Ubtf (Nucleolar transcription factor 1) in Rattus norvegicus [P25977]

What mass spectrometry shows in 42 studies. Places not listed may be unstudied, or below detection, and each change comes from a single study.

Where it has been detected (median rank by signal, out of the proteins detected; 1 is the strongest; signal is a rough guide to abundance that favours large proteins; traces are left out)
• cultured neuronal cells | no. 230 of 6300 (1 study)
• heart primordium | no. 790 of 7200 (1 study)
• INS-1 cells | no. 700 of 5000 (1 study)
• neurointermediate lobe of pituitary | no. 880 of 7400 (2 studies, 540 to 1200)
• primitive heart tube | no. 1200 of 7100 (1 study)
• thymus | no. 890 of 3800 (1 study)
• bone marrow mesenchymal stromal cells | no. 1300 of 7300 (1 study)
• R28 cells | no. 1000 of 4200 (1 study)
• spleen | no. 860 of 2600 (1 study)
• atrial cardiomyocytes | no. 1100 of 4400 (1 study)
• INS-1E cells | no. 1400 of 6300 (2 studies, 1000 to 1800)
• INS-1 832/13 cells | no. 1100 of 3200 (1 study)
• glomerulus | no. 1900 of 6200 (1 study)
• cerebellum molecular layer | no. 1900 of 5100 (1 study)
• cardiomyocytes | no. 1800 of 4700 (2 studies, 1700 to 1900)
• PC12 cells | no. 1200 of 1900 (1 study)
• cortical neurons | no. 1900 of 4700 (1 study)
• astrocytes | no. 1700 of 3700 (1 study)
• frontal cortex | no. 2400 of 6700 (1 study)
• kidney tubules | no. 2500 of 5900 (1 study)
• lateral septum | no. 2100 of 3800 (1 study)
• liver | no. 2000 of 3500 (4 studies, 1700 to 3900)
• kidney | no. 1900 of 2900 (3 studies, 1800 to 3500)
• hippocampus | no. 3200 of 8000 (3 studies, 3100 to 4500)
• brain | no. 2000 of 3200 (1 study)
• prostate | no. 2200 of 3900 (1 study)
• NR8383 cells | no. 3000 of 6000 (1 study)
• cerebellar white matter | no. 2700 of 4900 (1 study)
• submandibular gland | no. 2700 of 4700 (1 study)
• lung | no. 3000 of 5100 (3 studies, 1400 to 4000)
• left atrium | no. 3300 of 5600 (1 study)
• right atrium | no. 3600 of 5700 (1 study)
• right ventricle | no. 3500 of 5300 (1 study)
• spinal cord | no. 4100 of 6200 (3 studies, 2900 to 4900)

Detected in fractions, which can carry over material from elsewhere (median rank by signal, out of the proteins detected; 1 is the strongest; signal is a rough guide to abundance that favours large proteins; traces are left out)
• INS-1E cells, membranes | no. 860 of 9300 (1 study)
• INS-1E cells, nucleus | no. 1600 of 9300 (1 study)

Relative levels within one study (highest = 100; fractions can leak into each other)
• spleen 100, lung 44, kidney 25, liver 24, down to testis 14
• fractions of INS-1E cells: membranes 100, nucleus 64, whole 44, cytoplasm 4

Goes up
• 3 days of differentiation vs undifferentiated myoblasts — membrane-enriched fraction of rat L6 myoblast cell line differentiated into myotubes — 1.7x (n=3)
• 7-day myotubes vs undifferentiated myoblasts — membrane-enriched fraction of rat L6 myoblast cell line differentiated into myotubes — 1.9x (n=3)
• Torin1 vs untreated, wild type — rat RCS chondrosarcoma cells — 2.2x (n=4)

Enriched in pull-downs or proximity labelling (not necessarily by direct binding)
• PDE3A1-mCherry pull-down vs mCherry alone — RFP-Trap pull-downs from neonatal rat ventricular myocytes — quantified only in PDE3A1 bait (n=3)

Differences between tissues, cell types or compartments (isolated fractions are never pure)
• cytoplasm vs total lysate — Rattus norvegicus INS-1E cells — 17x lower (n=3)
• membrane fraction vs total lysate — Rattus norvegicus INS-1E cells — 1.8x higher (n=3)